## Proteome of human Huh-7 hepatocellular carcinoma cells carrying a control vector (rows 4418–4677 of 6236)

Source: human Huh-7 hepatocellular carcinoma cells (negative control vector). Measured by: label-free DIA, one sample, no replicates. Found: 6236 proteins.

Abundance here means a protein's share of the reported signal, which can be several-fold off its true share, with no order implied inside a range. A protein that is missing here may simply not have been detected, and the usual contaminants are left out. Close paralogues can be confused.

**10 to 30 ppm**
gene_name	description
ABCB8	Mitochondrial potassium channel ATP-binding subunit
AGTRAP	Type-1 angiotensin II receptor-associated protein
AKAP10	A-kinase anchor protein 10, mitochondrial
ALKBH2	DNA oxidative demethylase ALKBH2
AMACR	Alpha-methylacyl-CoA racemase
ANAPC10	Anaphase-promoting complex subunit 10
ANAPC4	Anaphase-promoting complex subunit 4
ANKRD52	Serine/threonine-protein phosphatase 6 regulatory ankyrin repeat subunit C
APOOL	MICOS complex subunit MIC27
APPL2	DCC-interacting protein 13-beta
ARID1B	AT-rich interactive domain-containing protein 1B
ARIH2	E3 ubiquitin-protein ligase ARIH2
ARPP19	cAMP-regulated phosphoprotein 19
ARSL	Arylsulfatase L
ASCC2	Activating signal cointegrator 1 complex subunit 2
ASRGL1	Isoaspartyl peptidase/L-asparaginase
ATF2	Cyclic AMP-dependent transcription factor ATF-2
ATG5	Autophagy protein 5
ATM	Serine-protein kinase ATM
ATP11A	Phospholipid-transporting ATPase IH
ATP6V1D	V-type proton ATPase subunit D
ATP6V1F	V-type proton ATPase subunit F
ATP9A	Probable phospholipid-transporting ATPase IIA
ATXN3	Ataxin-3
B3GAT3	Galactosylgalactosylxylosylprotein 3-beta-glucuronosyltransferase 3
BCKDK	Branched-chain alpha-ketoacid dehydrogenase kinase
BPGM	Bisphosphoglycerate mutase
BRAP	BRCA1-associated protein
C11orf54	Ester hydrolase C11orf54
C8orf82	UPF0598 protein C8orf82
CAMSAP1	Calmodulin-regulated spectrin-associated protein 1
CAPN7	Calpain-7
CCDC9	Coiled-coil domain-containing protein 9
CD99L2	CD99 antigen-like protein 2
CDC45	Cell division control protein 45 homolog
CDH13	Cadherin-13
CEP192	Centrosomal protein of 192 kDa
CEP43	Centrosomal protein 43
CHD8	Chromodomain-helicase-DNA-binding protein 8
CIC	Protein capicua homolog
CIR1	Corepressor interacting with RBPJ 1
CLK2	Dual specificity protein kinase CLK2
CNNM3	Metal transporter CNNM3
COA7	Cytochrome c oxidase assembly factor 7
COL15A1	Collagen alpha-1(XV) chain
COMMD9	COMM domain-containing protein 9
CRELD2	Protein disulfide isomerase CRELD2
CRTC1	CREB-regulated transcription coactivator 1
DDX11	ATP-dependent DNA helicase DDX11
DENND4C	DENN domain-containing protein 4C
DERPC	Decreased expression in renal and prostate cancer protein
DESI1	Desumoylating isopeptidase 1
DHRS11	Dehydrogenase/reductase SDR family member 11
DHX34	Probable ATP-dependent RNA helicase DHX34
DNAAF10	Dynein axonemal assembly factor 10
DNAJC12	DnaJ homolog subfamily C member 12
DNAJC14	DnaJ homolog subfamily C member 14
DNLZ	DNL-type zinc finger protein
DPH5	Diphthine methyl ester synthase
DTL	Denticleless protein homolog
DUS2	tRNA-dihydrouridine(20) synthase [NAD(P)+]-like
EIF4E2	Eukaryotic translation initiation factor 4E type 2
EIF4ENIF1	Eukaryotic translation initiation factor 4E transporter
ELMO2	Engulfment and cell motility protein 2
ELP6	Elongator complex protein 6
EPG5	Ectopic P granules protein 5 homolog
EPN1	Epsin-1
ERCC5	DNA excision repair protein ERCC-5
ERLEC1	Endoplasmic reticulum lectin 1
ESPL1	Separin
ESS2	Splicing factor ESS-2 homolog
EXD2	Exonuclease 3'-5' domain-containing protein 2
FADS3	Fatty acid desaturase 3
FAM8A1	Protein FAM8A1
FDX1	Adrenodoxin, mitochondrial
FMNL2	Formin-like protein 2
FNBP1	Formin-binding protein 1
GLUL	Glutamine synthetase
GM2A	Ganglioside GM2 activator
GOLM2	Protein GOLM2
GOLPH3L	Golgi phosphoprotein 3-like
GTF2H4	General transcription factor IIH subunit 4
GTF2IRD1	General transcription factor II-I repeat domain-containing protein 1
HAUS1	HAUS augmin-like complex subunit 1
HAUS8	HAUS augmin-like complex subunit 8
HDDC2	5'-deoxynucleotidase HDDC2
HERC1	Probable E3 ubiquitin-protein ligase HERC1
HMGA1	High mobility group protein HMG-I/HMG-Y
HSD17B8	(3R)-3-hydroxyacyl-CoA dehydrogenase
HSPG2	Basement membrane-specific heparan sulfate proteoglycan core protein
HYCC1	Hyccin
IKBKB	Inhibitor of nuclear factor kappa-B kinase subunit beta
ING1	Inhibitor of growth protein 1
INSR	Insulin receptor
INTS2	Integrator complex subunit 2
INTS6	Integrator complex subunit 6
INTS7	Integrator complex subunit 7
IPO13	Importin-13
IQCA1	Dynein regulatory complex protein 11
IQCB1	IQ calmodulin-binding motif-containing protein 1
ISCA2	Iron-sulfur cluster assembly 2 homolog, mitochondrial
ITM2B	Integral membrane protein 2B
KCTD3	BTB/POZ domain-containing protein KCTD3
KIDINS220	Kinase D-interacting substrate of 220 kDa
KIF20A	Kinesin-like protein KIF20A
LEO1	RNA polymerase-associated protein LEO1
LRCH1	Leucine-rich repeat and calponin homology domain-containing protein 1
LRP10	Low-density lipoprotein receptor-related protein 10
MAFF	Transcription factor MafF
MALT1	Mucosa-associated lymphoid tissue lymphoma translocation protein 1
MAPKAPK2	MAP kinase-activated protein kinase 2
MARK2	Serine/threonine-protein kinase MARK2
MAZ	Myc-associated zinc finger protein
MB21D2	Nucleotidyltransferase MB21D2
MCUR1	Mitochondrial calcium uniporter regulator 1
MECP2	Methyl-CpG-binding protein 2
MED27	Mediator of RNA polymerase II transcription subunit 27
MED29	Mediator of RNA polymerase II transcription subunit 29
MELK	Maternal embryonic leucine zipper kinase
MELTF	Melanotransferrin
MIDEAS	Mitotic deacetylase-associated SANT domain protein
MINPP1	Multiple inositol polyphosphate phosphatase 1
MKRN1	E3 ubiquitin-protein ligase makorin-1
MOCS3	Adenylyltransferase and sulfurtransferase MOCS3
MON2	Protein MON2 homolog
MRPL28	Large ribosomal subunit protein bL28m
MSLN	Mesothelin
MT-ND5	NADH-ubiquinone oxidoreductase chain 5
MTFR1	Mitochondrial fission regulator 1
MTMR12	Myotubularin-related protein 12
MTMR14	Phosphatidylinositol-3,5-bisphosphate 3-phosphatase MTMR14
MTX3	Metaxin-3
MYL9	Myosin regulatory light polypeptide 9
NAV1	Neuron navigator 1
NCOR1	Nuclear receptor corepressor 1
NFRKB	Nuclear factor related to kappa-B-binding protein
NFX1	Transcriptional repressor NF-X1
NR2F1/NR2F2	COUP transcription factor 1
NSMCE2	E3 SUMO-protein ligase NSE2
ORAI1	Calcium release-activated calcium channel protein 1
ORC5	Origin recognition complex subunit 5
PARP12	Protein mono-ADP-ribosyltransferase PARP12
PARP4	Protein mono-ADP-ribosyltransferase PARP4
PCCA	Propionyl-CoA carboxylase alpha chain, mitochondrial
PDE4D	3',5'-cyclic-AMP phosphodiesterase 4D
PHF23	PHD finger protein 23
PHF8	Histone lysine demethylase PHF8
PHKB	Phosphorylase b kinase regulatory subunit beta
PHLDA3	Pleckstrin homology-like domain family A member 3
PHRF1	PHD and RING finger domain-containing protein 1
PI4KA	Phosphatidylinositol 4-kinase alpha
PLEKHA5	Pleckstrin homology domain-containing family A member 5
PLPP1	Phospholipid phosphatase 1
PMM1	Phosphomannomutase 1
POLE	DNA polymerase epsilon catalytic subunit A
POLG	DNA polymerase subunit gamma-1
POLG2	DNA polymerase subunit gamma-2
POLR2I	DNA-directed RNA polymerase II subunit RPB9
PPP4R3B	Serine/threonine-protein phosphatase 4 regulatory subunit 3B
PRKAB1	5'-AMP-activated protein kinase subunit beta-1
PRPF39	Pre-mRNA-processing factor 39
PRR11	Proline-rich protein 11
PTGS1	Prostaglandin G/H synthase 1
PTPRJ	Receptor-type tyrosine-protein phosphatase eta
PTRH2	Peptidyl-tRNA hydrolase 2, mitochondrial
PYROXD1	Pyridine nucleotide-disulfide oxidoreductase domain-containing protein 1
RAD18	E3 ubiquitin-protein ligase RAD18
RBKS	Ribokinase
RBPJ	Recombining binding protein suppressor of hairless
REPIN1	DNA-binding protein REPIN1
RETREG3	Reticulophagy regulator 3
RGS10	Regulator of G-protein signaling 10
RNF121	E3 ubiquitin ligase RNF121
RNF123	E3 ubiquitin-protein ligase RNF123
RNGTT	mRNA-capping enzyme
RPP25L	Ribonuclease P protein subunit p25-like protein
RSBN1	Lysine-specific demethylase 9
RTCA	RNA 3'-terminal phosphate cyclase
SAR1B	Small COPII coat GTPase SAR1B
SBNO1	Protein strawberry notch homolog 1
SCLY	Selenocysteine lyase
SETD2	Histone-lysine N-methyltransferase SETD2
SGTB	Small glutamine-rich tetratricopeptide repeat-containing protein beta
SH3PXD2A	SH3 and PX domain-containing protein 2A
SIPA1	Signal-induced proliferation-associated protein 1
SKA3	Spindle and kinetochore-associated protein 3
SLC16A6	Monocarboxylate transporter 7
SLMAP	Sarcolemmal membrane-associated protein
SLX9	Ribosome biogenesis protein SLX9 homolog
SMARCAL1	SWI/SNF-related matrix-associated actin-dependent regulator of chromatin subfamily A-like protein 1
SMG1	Serine/threonine-protein kinase SMG1
SMIM13	Small integral membrane protein 13
SNRNP27	U4/U6.U5 small nuclear ribonucleoprotein 27 kDa protein
SNX33	Sorting nexin-33
SOWAHC	Ankyrin repeat domain-containing protein SOWAHC
STARD7	StAR-related lipid transfer protein 7, mitochondrial
STK4	Serine/threonine-protein kinase 4
STRA6	Receptor for retinol uptake STRA6
STX8	Syntaxin-8
STXBP6	Syntaxin-binding protein 6
SYF2	Pre-mRNA-splicing factor SYF2
TAB1	TGF-beta-activated kinase 1 and MAP3K7-binding protein 1
TAF6	Transcription initiation factor TFIID subunit 6
TARBP1	tRNA (guanosine(18)-2'-O)-methyltransferase TARBP1
TARS3	Threonine--tRNA ligase 2, cytoplasmic
TBC1D10B	TBC1 domain family member 10B
TDP2	Tyrosyl-DNA phosphodiesterase 2
TDRD3	Tudor domain-containing protein 3
TDRKH	Tudor and KH domain-containing protein
TGFB1I1	Transforming growth factor beta-1-induced transcript 1 protein
TGFBRAP1	Transforming growth factor-beta receptor-associated protein 1
TIMELESS	Protein timeless homolog
TIMM10B	Mitochondrial import inner membrane translocase subunit Tim10 B
TIMM29	Mitochondrial import inner membrane translocase subunit Tim29
TIMP1	Metalloproteinase inhibitor 1
TK2	Thymidine kinase 2, mitochondrial
TLK2	Serine/threonine-protein kinase tousled-like 2
TMEM259	Membralin
TMT1A	Thiol S-methyltransferase TMT1A
TNIP1	TNFAIP3-interacting protein 1
TOLLIP	Toll-interacting protein
TOR3A	Torsin-3A
TRAF6	TNF receptor-associated factor 6
TRIM14	Tripartite motif-containing protein 14
TRIM26	Tripartite motif-containing protein 26
TRIP11	Thyroid receptor-interacting protein 11
TRNAU1AP	tRNA selenocysteine 1-associated protein 1
TSEN54	tRNA-splicing endonuclease subunit Sen54
TSPYL1	Testis-specific Y-encoded-like protein 1
TTK	Dual specificity protein kinase TTK
TYSND1	Peroxisomal leader peptide-processing protease
UBP1	Upstream-binding protein 1
UBQLN1	Ubiquilin-1
UFSP2	Ufm1-specific protease 2
UQCC2	Ubiquinol-cytochrome c reductase complex assembly factor 2
UQCC6	Ubiquinol-cytochrome c reductase complex assembly factor 6
URI1	Unconventional prefoldin RPB5 interactor 1
USP28	Ubiquitin carboxyl-terminal hydrolase 28
UVRAG	UV radiation resistance-associated gene protein
VKORC1L1	Vitamin K epoxide reductase complex subunit 1-like protein 1
VPS13C	Intermembrane lipid transfer protein VPS13C
VTI1B	Vesicle transport through interaction with t-SNAREs homolog 1B
WAC	WW domain-containing adapter protein with coiled-coil
WARS2	Tryptophan--tRNA ligase, mitochondrial
WDR73	Integrator complex assembly factor WDR73
WDR76	WD repeat-containing protein 76
YIPF3	Protein YIPF3
YJU2	Splicing factor YJU2
YPEL5	Protein yippee-like 5
ZC3H7A	Zinc finger CCCH domain-containing protein 7A
ZCCHC17	Zinc finger CCHC domain-containing protein 17
ZFAND1	AN1-type zinc finger protein 1
ZFYVE1	Zinc finger FYVE domain-containing protein 1
ZMYM4	Zinc finger MYM-type protein 4
ZNF131	Zinc finger protein 131
ZNF148	Zinc finger protein 148
ZNF579	Zinc finger protein 579
ZNF687	Zinc finger protein 687
ZNFX1	NFX1-type zinc finger-containing protein 1
ZNRF2	E3 ubiquitin-protein ligase ZNRF2